Title: Gallus gallus SLAIN2 SLAIN motif family member 2 isoform 1

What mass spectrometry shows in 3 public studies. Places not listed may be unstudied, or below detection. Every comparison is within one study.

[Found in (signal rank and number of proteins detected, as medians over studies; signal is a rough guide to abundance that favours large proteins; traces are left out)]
brain [rank 3600 of 6300 (1 study)]
chondrogenic micromass culture [rank 3900 of 5900 (1 study)]
bursa of Fabricius (Gallus gallus with Reticuloendotheliosis virus) [rank 3900 of 5600 (1 study)]

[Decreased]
chondrogenic micromass cultures from chicken embryonic limb bud chondroprogenitor cells; day 15 vs day 1 of chondrogenic culture: quantified only in Day 1 (n=3)
chondrogenic micromass cultures from chicken embryonic limb bud chondroprogenitor cells; day 6 vs day 1 of chondrogenic culture: quantified only in Day 1 (n=3)